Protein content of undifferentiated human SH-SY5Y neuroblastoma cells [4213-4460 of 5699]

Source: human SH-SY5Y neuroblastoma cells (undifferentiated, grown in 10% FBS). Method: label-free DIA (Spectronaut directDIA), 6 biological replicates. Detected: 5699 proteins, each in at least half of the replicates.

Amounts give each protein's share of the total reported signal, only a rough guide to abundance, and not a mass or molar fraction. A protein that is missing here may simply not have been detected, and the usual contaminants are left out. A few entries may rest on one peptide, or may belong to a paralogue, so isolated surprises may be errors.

| rank | gene | protein | abundance (ppm) | seen in |
| --- | --- | --- | --- | --- |
| 4213 | GLUL | Glutamine synthetase | 14 | 6/6 |
| 4214 | MED14 | Mediator of RNA polymerase II transcription subunit 14 | 14 | 6/6 |
| 4215 | BOD1L1 | Biorientation of chromosomes in cell division protein 1-like 1 | 14 | 6/6 |
| 4216 | C8orf33 | UPF0488 protein C8orf33 | 14 | 6/6 |
| 4217 | FBXO30 | F-box only protein 30 | 14 | 6/6 |
| 4218 | PRNP | Major prion protein | 14 | 5/6 |
| 4219 | AGO3/AGO1 | Protein argonaute-3 | 14 | 6/6 |
| 4220 | GBE1 | 1,4-alpha-glucan-branching enzyme | 14 | 6/6 |
| 4221 | RASA1 | Ras GTPase-activating protein 1 | 14 | 6/6 |
| 4222 | TOM1 | Target of Myb1 membrane trafficking protein | 14 | 6/6 |
| 4223 | UNC5B | Netrin receptor UNC5B | 14 | 6/6 |
| 4224 | BORCS8 | BLOC-1-related complex subunit 8 | 14 | 5/6 |
| 4225 | AFG2B | ATPase family gene 2 protein homolog B | 14 | 6/6 |
| 4226 | CDC26 | Anaphase-promoting complex subunit CDC26 | 14 | 6/6 |
| 4227 | PIK3C2A | Phosphatidylinositol 4-phosphate 3-kinase C2 domain-containing subunit alpha | 14 | 6/6 |
| 4228 | BLOC1S4 | Biogenesis of lysosome-related organelles complex 1 subunit 4 | 14 | 6/6 |
| 4229 | ARMC10 | Armadillo repeat-containing protein 10 | 14 | 6/6 |
| 4230 | NDC1 | Nucleoporin NDC1 | 14 | 5/6 |
| 4231 | ARIH2 | E3 ubiquitin-protein ligase ARIH2 | 14 | 6/6 |
| 4232 | BCS1L | Mitochondrial chaperone BCS1 | 14 | 6/6 |
| 4233 | RAP2B | Ras-related protein Rap-2b | 14 | 6/6 |
| 4234 | JADE1 | Protein Jade-1 | 14 | 6/6 |
| 4235 | PLCG2 | 1-phosphatidylinositol 4,5-bisphosphate phosphodiesterase gamma-2 | 14 | 6/6 |
| 4236 | MMP2 | 72 kDa type IV collagenase | 14 | 6/6 |
| 4237 | RAB39B | Ras-related protein Rab-39B | 13 | 6/6 |
| 4238 | CXXC1 | CXXC-type zinc finger protein 1 | 13 | 6/6 |
| 4239 | PPFIA3 | Liprin-alpha-3 | 13 | 6/6 |
| 4240 | EFNB3 | Ephrin-B3 | 13 | 6/6 |
| 4241 | MOGS | Mannosyl-oligosaccharide glucosidase | 13 | 6/6 |
| 4242 | BLOC1S2 | Biogenesis of lysosome-related organelles complex 1 subunit 2 | 13 | 6/6 |
| 4243 | GON7 | EKC/KEOPS complex subunit GON7 | 13 | 6/6 |
| 4244 | PTP4A2 | Protein tyrosine phosphatase type IVA 2 | 13 | 6/6 |
| 4245 | RANBP10 | Ran-binding protein 10 | 13 | 6/6 |
| 4246 | REXO4 | RNA exonuclease 4 | 13 | 6/6 |
| 4247 | NSUN5 | 28S rRNA (cytosine-C(5))-methyltransferase | 13 | 6/6 |
| 4248 | KIF2C | Kinesin-like protein KIF2C | 13 | 6/6 |
| 4249 | DACH1 | Dachshund homolog 1 | 13 | 6/6 |
| 4250 | ACSF2 | Medium-chain acyl-CoA ligase ACSF2, mitochondrial | 13 | 6/6 |
| 4251 | RINT1 | RAD50-interacting protein 1 | 13 | 6/6 |
| 4252 | NAGA | Alpha-N-acetylgalactosaminidase | 13 | 6/6 |
| 4253 | CD99 | CD99 antigen | 13 | 6/6 |
| 4254 | NDE1 | Nuclear distribution protein nudE homolog 1 | 13 | 6/6 |
| 4255 | NF1 | Neurofibromin | 13 | 6/6 |
| 4256 | EMC7 | Endoplasmic reticulum membrane protein complex subunit 7 | 13 | 6/6 |
| 4257 | CCDC86 | Coiled-coil domain-containing protein 86 | 13 | 6/6 |
| 4258 | CCM2 | Cerebral cavernous malformations 2 protein | 13 | 6/6 |
| 4259 | CASKIN2 | Caskin-2 | 13 | 6/6 |
| 4260 | DHRS4 | Dehydrogenase/reductase SDR family member 4 | 13 | 6/6 |
| 4261 | GALNT7 | N-acetylgalactosaminyltransferase 7 | 13 | 6/6 |
| 4262 | DDX49 | Probable ATP-dependent RNA helicase DDX49 | 13 | 6/6 |
| 4263 | SORBS3 | Vinexin | 13 | 6/6 |
| 4264 | NAA20 | N-alpha-acetyltransferase 20 | 13 | 6/6 |
| 4265 | NOTCH2 | Neurogenic locus notch homolog protein 2 | 13 | 6/6 |
| 4266 | CAMK1 | Calcium/calmodulin-dependent protein kinase type 1 | 13 | 6/6 |
| 4267 | MMADHC | Cobalamin trafficking protein CblD | 13 | 6/6 |
| 4268 | ERCC2 | General transcription and DNA repair factor IIH helicase subunit XPD | 13 | 6/6 |
| 4269 | MTFR1L | Mitochondrial fission regulator 1-like | 13 | 6/6 |
| 4270 | ALG2 | Alpha-1,3/1,6-mannosyltransferase ALG2 | 13 | 6/6 |
| 4271 | KRT18 | Keratin, type I cytoskeletal 18 | 13 | 6/6 |
| 4272 | ABCA3 | Phospholipid-transporting ATPase ABCA3 | 13 | 6/6 |
| 4273 | LACTB2 | Endoribonuclease LACTB2 | 13 | 6/6 |
| 4274 | AKAP8L | A-kinase anchor protein 8-like | 13 | 6/6 |
| 4275 | JMJD8 | JmjC domain-containing protein 8 | 13 | 6/6 |
| 4276 | F8A1 | 40-kDa huntingtin-associated protein | 13 | 6/6 |
| 4277 | DDX31 | ATP-dependent DNA helicase DDX31 | 13 | 6/6 |
| 4278 | PPP1R9A | Neurabin-1 | 13 | 6/6 |
| 4279 | LEMD2 | LEM domain-containing protein 2 | 13 | 6/6 |
| 4280 | PSEN1 | Presenilin-1 | 13 | 6/6 |
| 4281 | ATP2B3 | Plasma membrane calcium-transporting ATPase 3 | 13 | 6/6 |
| 4282 | IQGAP3 | Ras GTPase-activating-like protein IQGAP3 | 13 | 6/6 |
| 4283 | TMX2 | Thioredoxin-related transmembrane protein 2 | 13 | 6/6 |
| 4284 | MTR | Methionine synthase | 13 | 6/6 |
| 4285 | SMPD1 | Sphingomyelin phosphodiesterase | 13 | 6/6 |
| 4286 | HACL1 | 2-hydroxyacyl-CoA lyase 1 | 13 | 6/6 |
| 4287 | GTF2E2 | Transcription initiation factor IIE subunit beta | 13 | 6/6 |
| 4288 | SETD7 | Histone-lysine N-methyltransferase SETD7 | 13 | 6/6 |
| 4289 | NEDD1 | Protein NEDD1 | 13 | 6/6 |
| 4290 | GLMN | Glomulin | 13 | 6/6 |
| 4291 | PEX1 | Peroxisomal ATPase PEX1 | 13 | 6/6 |
| 4292 | CDK4 | Cyclin-dependent kinase 4 | 13 | 6/6 |
| 4293 | PKN1 | Serine/threonine-protein kinase N1 | 13 | 6/6 |
| 4294 | NDUFB5 | NADH dehydrogenase [ubiquinone] 1 beta subcomplex subunit 5, mitochondrial | 13 | 6/6 |
| 4295 | MAP3K7 | Mitogen-activated protein kinase kinase kinase 7 | 13 | 6/6 |
| 4296 | PANK3 | Pantothenate kinase 3 | 13 | 6/6 |
| 4297 | VPS52 | Vacuolar protein sorting-associated protein 52 homolog | 13 | 6/6 |
| 4298 | STX6 | Syntaxin-6 | 13 | 6/6 |
| 4299 | UQCRQ | Cytochrome b-c1 complex subunit 8 | 13 | 6/6 |
| 4300 | TAB1 | TGF-beta-activated kinase 1 and MAP3K7-binding protein 1 | 13 | 5/6 |
| 4301 | CNTNAP1 | Contactin-associated protein 1 | 13 | 6/6 |
| 4302 | MFF | Mitochondrial fission factor | 13 | 6/6 |
| 4303 | KTI12 | Protein KTI12 homolog | 13 | 6/6 |
| 4304 | NCLN | BOS complex subunit NCLN | 13 | 6/6 |
| 4305 | TRIM46 | Tripartite motif-containing protein 46 | 13 | 6/6 |
| 4306 | PEX16 | Peroxisomal membrane protein PEX16 | 13 | 4/6 |
| 4307 | TMEM115 | Transmembrane protein 115 | 13 | 6/6 |
| 4308 | UBA52 | Ubiquitin-ribosomal protein eL40 fusion protein | 13 | 6/6 |
| 4309 | RFX2/RFX3 | DNA-binding protein RFX2 | 13 | 6/6 |
| 4310 | ZBTB33 | Transcriptional regulator Kaiso | 13 | 6/6 |
| 4311 | ERLEC1 | Endoplasmic reticulum lectin 1 | 13 | 6/6 |
| 4312 | XYLB | Xylulose kinase | 13 | 6/6 |
| 4313 | GRK3 | G protein-coupled receptor kinase 3 | 13 | 4/6 |
| 4314 | MRPL28 | Large ribosomal subunit protein bL28m | 13 | 6/6 |
| 4315 | MRPL10 | Large ribosomal subunit protein uL10m | 13 | 6/6 |
| 4316 | GPATCH8 | G patch domain-containing protein 8 | 13 | 6/6 |
| 4317 | GSE1 | Genetic suppressor element 1 | 13 | 6/6 |
| 4318 | ENG | Endoglin | 13 | 6/6 |
| 4319 | GDAP2 | Ganglioside-induced differentiation-associated protein 2 | 13 | 6/6 |
| 4320 | MAPRE2 | Microtubule-associated protein RP/EB family member 2 | 13 | 6/6 |
| 4321 | YIF1B | Protein YIF1B | 13 | 6/6 |
| 4322 | SAR1B | Small COPII coat GTPase SAR1B | 13 | 6/6 |
| 4323 | UBAP2 | Ubiquitin-associated protein 2 | 13 | 6/6 |
| 4324 | DAG1 | Dystroglycan 1 | 13 | 6/6 |
| 4325 | LRRFIP1 | Leucine-rich repeat flightless-interacting protein 1 | 13 | 6/6 |
| 4326 | FAM76B | Protein FAM76B | 13 | 5/6 |
| 4327 | GALC | Galactocerebrosidase | 13 | 6/6 |
| 4328 | PYCR3 | Pyrroline-5-carboxylate reductase 3 | 13 | 6/6 |
| 4329 | MIER1 | Mesoderm induction early response protein 1 | 12 | 6/6 |
| 4330 | WASHC4 | WASH complex subunit 4 | 12 | 6/6 |
| 4331 | KIFC1 | Kinesin-like protein KIFC1 | 12 | 6/6 |
| 4332 | EIF4EBP2 | Eukaryotic translation initiation factor 4E-binding protein 2 | 12 | 6/6 |
| 4333 | SNTB2 | Beta-2-syntrophin | 12 | 6/6 |
| 4334 | PMF1 | Polyamine-modulated factor 1 | 12 | 6/6 |
| 4335 | UBTD2 | Ubiquitin domain-containing protein 2 | 12 | 6/6 |
| 4336 | DYRK1A | Dual specificity tyrosine-phosphorylation-regulated kinase 1A | 12 | 6/6 |
| 4337 | GNPAT | Dihydroxyacetone phosphate acyltransferase | 12 | 6/6 |
| 4338 | KYAT1 | Kynurenine--oxoglutarate transaminase 1 | 12 | 6/6 |
| 4339 | NAA30 | N-alpha-acetyltransferase 30 | 12 | 6/6 |
| 4340 | WDR89 | WD repeat-containing protein 89 | 12 | 6/6 |
| 4341 | PHF1 | PHD finger protein 1 | 12 | 6/6 |
| 4342 | MAN2B2 | Epididymis-specific alpha-mannosidase | 12 | 6/6 |
| 4343 | RAB5A | Ras-related protein Rab-5A | 12 | 6/6 |
| 4344 | BTBD2 | BTB/POZ domain-containing protein 2 | 12 | 6/6 |
| 4345 | INTS6 | Integrator complex subunit 6 | 12 | 6/6 |
| 4346 | RRAS | Ras-related protein R-Ras | 12 | 6/6 |
| 4347 | IDUA | Alpha-L-iduronidase | 12 | 6/6 |
| 4348 | TCEAL2 | Transcription elongation factor A protein-like 2 | 12 | 6/6 |
| 4349 | MRPL33 | Large ribosomal subunit protein bL33m | 12 | 6/6 |
| 4350 | CEP97 | Centrosomal protein of 97 kDa | 12 | 6/6 |
| 4351 | FZD7 | Frizzled-7 | 12 | 6/6 |
| 4352 | SP4 | Transcription factor Sp4 | 12 | 6/6 |
| 4353 | KIF26B | Kinesin-like protein KIF26B | 12 | 6/6 |
| 4354 | PRKD3 | Serine/threonine-protein kinase D3 | 12 | 6/6 |
| 4355 | MAPK8IP3 | C-Jun-amino-terminal kinase-interacting protein 3 | 12 | 6/6 |
| 4356 | ERCC3 | General transcription and DNA repair factor IIH helicase/translocase subunit XPB | 12 | 6/6 |
| 4357 | SMYD3 | Histone-lysine N-methyltransferase SMYD3 | 12 | 6/6 |
| 4358 | MED30 | Mediator of RNA polymerase II transcription subunit 30 | 12 | 6/6 |
| 4359 | ELMOD2 | ELMO domain-containing protein 2 | 12 | 6/6 |
| 4360 | ADAM10 | Disintegrin and metalloproteinase domain-containing protein 10 | 12 | 6/6 |
| 4361 | TOP3A | DNA topoisomerase 3-alpha | 12 | 6/6 |
| 4362 | SLC35A4 | SLC35A4 upstream open reading frame protein | 12 | 6/6 |
| 4363 | SACM1L | Phosphatidylinositol-3-phosphatase SAC1 | 12 | 6/6 |
| 4364 | SYNE2 | Nesprin-2 | 12 | 6/6 |
| 4365 | ORC3 | Origin recognition complex subunit 3 | 12 | 6/6 |
| 4366 | RPE | Ribulose-phosphate 3-epimerase | 12 | 6/6 |
| 4367 | ANKRD40 | Ankyrin repeat domain-containing protein 40 | 12 | 6/6 |
| 4368 | WNK1 | Serine/threonine-protein kinase WNK1 | 12 | 6/6 |
| 4369 | ZWILCH | Protein zwilch homolog | 12 | 6/6 |
| 4370 | RET | Proto-oncogene tyrosine-protein kinase receptor Ret | 12 | 6/6 |
| 4371 | SDAD1 | Protein SDA1 homolog | 12 | 6/6 |
| 4372 | COL6A2 | Collagen alpha-2(VI) chain | 12 | 6/6 |
| 4373 | DECR2 | Peroxisomal 2,4-dienoyl-CoA reductase [(3E)-enoyl-CoA-producing] | 12 | 6/6 |
| 4374 | PATZ1 | POZ-, AT hook-, and zinc finger-containing protein 1 | 12 | 6/6 |
| 4375 | B4GAT1 | Beta-1,4-glucuronyltransferase 1 | 12 | 6/6 |
| 4376 | SLC5A6 | Sodium-dependent multivitamin transporter | 12 | 6/6 |
| 4377 | LMAN2L | VIP36-like protein | 12 | 6/6 |
| 4378 | IRF2BPL | Probable E3 ubiquitin-protein ligase IRF2BPL | 12 | 6/6 |
| 4379 | CLCN7 | H(+)/Cl(-) exchange transporter 7 | 12 | 6/6 |
| 4380 | GIT2 | ARF GTPase-activating protein GIT2 | 12 | 6/6 |
| 4381 | NLGN1/NLGN2 | Neuroligin-1 | 12 | 6/6 |
| 4382 | GPATCH4 | G patch domain-containing protein 4 | 12 | 6/6 |
| 4383 | TDP1 | Tyrosyl-DNA phosphodiesterase 1 | 12 | 6/6 |
| 4384 | IFT25 | Intraflagellar transport protein 25 homolog | 12 | 6/6 |
| 4385 | MICU1 | Calcium uptake protein 1, mitochondrial | 12 | 6/6 |
| 4386 | DNAJC13 | DnaJ homolog subfamily C member 13 | 12 | 6/6 |
| 4387 | CLCC1 | Chloride channel CLIC-like protein 1 | 12 | 5/6 |
| 4388 | VPS35L | VPS35 endosomal protein-sorting factor-like | 12 | 6/6 |
| 4389 | MED22 | Mediator of RNA polymerase II transcription subunit 22 | 12 | 6/6 |
| 4390 | ARFGEF1 | Brefeldin A-inhibited guanine nucleotide-exchange protein 1 | 12 | 6/6 |
| 4391 | ARHGEF40 | Rho guanine nucleotide exchange factor 40 | 12 | 6/6 |
| 4392 | AKAP1 | A-kinase anchor protein 1, mitochondrial | 12 | 6/6 |
| 4393 | ANO6 | Anoctamin-6 | 12 | 6/6 |
| 4394 | STAMBPL1 | AMSH-like protease | 12 | 6/6 |
| 4395 | FSD1L | FSD1-like protein | 12 | 6/6 |
| 4396 | LONP2 | Lon protease homolog 2, peroxisomal | 12 | 6/6 |
| 4397 | WIPF2 | WAS/WASL-interacting protein family member 2 | 12 | 6/6 |
| 4398 | RMC1 | Regulator of MON1-CCZ1 complex | 12 | 6/6 |
| 4399 | RERE | Arginine-glutamic acid dipeptide repeats protein | 12 | 6/6 |
| 4400 | POLD3 | DNA polymerase delta subunit 3 | 12 | 6/6 |
| 4401 | FNBP1 | Formin-binding protein 1 | 12 | 6/6 |
| 4402 | KIAA1549 | UPF0606 protein KIAA1549 | 12 | 6/6 |
| 4403 | DDX51 | ATP-dependent RNA helicase DDX51 | 12 | 6/6 |
| 4404 | TRAPPC12 | Trafficking protein particle complex subunit 12 | 12 | 6/6 |
| 4405 | TRAPPC14 | Trafficking protein particle complex subunit 14 | 12 | 6/6 |
| 4406 | MYO9B | Unconventional myosin-IXb | 12 | 6/6 |
| 4407 | SPIN1 | Spindlin-1 | 12 | 6/6 |
| 4408 | ACAD11 | Acyl-CoA dehydrogenase family member 11 | 12 | 6/6 |
| 4409 | CHM | Rab proteins geranylgeranyltransferase component A 1 | 12 | 6/6 |
| 4410 | RABL2A/RABL2B | Rab-like protein 2A | 12 | 6/6 |
| 4411 | PHACTR4 | Phosphatase and actin regulator 4 | 12 | 6/6 |
| 4412 | CUSTOS | Protein CUSTOS | 12 | 6/6 |
| 4413 | UNK | RING finger protein unkempt homolog | 12 | 6/6 |
| 4414 | TLE5 | TLE family member 5 | 12 | 6/6 |
| 4415 | CDC45 | Cell division control protein 45 homolog | 12 | 6/6 |
| 4416 | CHUK | Inhibitor of nuclear factor kappa-B kinase subunit alpha | 12 | 6/6 |
| 4417 | GALNS | N-acetylgalactosamine-6-sulfatase | 12 | 6/6 |
| 4418 | CKS2 | Cyclin-dependent kinases regulatory subunit 2 | 12 | 6/6 |
| 4419 | NCBP2AS2 | Protein NCBP2AS2 | 12 | 3/6 |
| 4420 | METTL1 | tRNA (guanine-N(7)-)-methyltransferase | 12 | 6/6 |
| 4421 | NDUFA6 | NADH dehydrogenase [ubiquinone] 1 alpha subcomplex subunit 6 | 12 | 6/6 |
| 4422 | UBE2G1 | Ubiquitin-conjugating enzyme E2 G1 | 12 | 6/6 |
| 4423 | PKN2 | Serine/threonine-protein kinase N2 | 12 | 6/6 |
| 4424 | CISD1 | CDGSH iron-sulfur domain-containing protein 1 | 12 | 6/6 |
| 4425 | CD44 | CD44 antigen | 12 | 6/6 |
| 4426 | UNC5C | Netrin receptor UNC5C | 12 | 6/6 |
| 4427 | DDRGK1 | DDRGK domain-containing protein 1 | 12 | 6/6 |
| 4428 | FEV | Protein FEV | 12 | 6/6 |
| 4429 | UBR5 | E3 ubiquitin-protein ligase UBR5 | 12 | 6/6 |
| 4430 | KIF23 | Kinesin-like protein KIF23 | 12 | 6/6 |
| 4431 | TIPIN | TIMELESS-interacting protein | 12 | 6/6 |
| 4432 | PACC1 | Proton-activated chloride channel | 12 | 6/6 |
| 4433 | TNS3 | Tensin-3 | 12 | 6/6 |
| 4434 | PREB | Guanine nucleotide-exchange factor SEC12 | 12 | 6/6 |
| 4435 | GGA3 | ADP-ribosylation factor-binding protein GGA3 | 12 | 6/6 |
| 4436 | RMND5A | E3 ubiquitin-protein transferase RMND5A | 12 | 6/6 |
| 4437 | KIAA0930 | Uncharacterized protein KIAA0930 | 12 | 6/6 |
| 4438 | GCC2 | GRIP and coiled-coil domain-containing protein 2 | 12 | 6/6 |
| 4439 | RANBP9 | Ran-binding protein 9 | 12 | 6/6 |
| 4440 | METTL17 | Ribosome assembly protein METTL17, mitochondrial | 12 | 5/6 |
| 4441 | DCP1A | mRNA-decapping enzyme 1A | 12 | 6/6 |
| 4442 | FAM210A | Protein FAM210A | 11 | 6/6 |
| 4443 | HAUS3 | HAUS augmin-like complex subunit 3 | 11 | 6/6 |
| 4444 | GINS1 | DNA replication complex GINS protein PSF1 | 11 | 6/6 |
| 4445 | CSTF2T | Cleavage stimulation factor subunit 2 tau variant | 11 | 6/6 |
| 4446 | SERPINB5 | Serpin B5 | 11 | 3/6 |
| 4447 | ANKRD44 | Serine/threonine-protein phosphatase 6 regulatory ankyrin repeat subunit B | 11 | 6/6 |
| 4448 | INTS5 | Integrator complex subunit 5 | 11 | 6/6 |
| 4449 | RFLNB | Refilin-B | 11 | 6/6 |
| 4450 | HPCAL4 | Hippocalcin-like protein 4 | 11 | 6/6 |
| 4451 | NBEA | Neurobeachin | 11 | 6/6 |
| 4452 | BCL2L13 | Bcl-2-like protein 13 | 11 | 6/6 |
| 4453 | LGALS8 | Galectin-8 | 11 | 6/6 |
| 4454 | PCDHGB5/PCDHGB2/PCDHGB1 | Protocadherin gamma-B5 | 11 | 6/6 |
| 4455 | SERINC1 | Serine incorporator 1 | 11 | 6/6 |
| 4456 | ATCAY | Caytaxin | 11 | 6/6 |
| 4457 | ATG5 | Autophagy protein 5 | 11 | 6/6 |
| 4458 | ABCD1 | ATP-binding cassette sub-family D member 1 | 11 | 6/6 |
| 4459 | BCKDK | Branched-chain alpha-ketoacid dehydrogenase kinase | 11 | 6/6 |
| 4460 | IER3IP1 | Immediate early response 3-interacting protein 1 | 11 | 6/6 |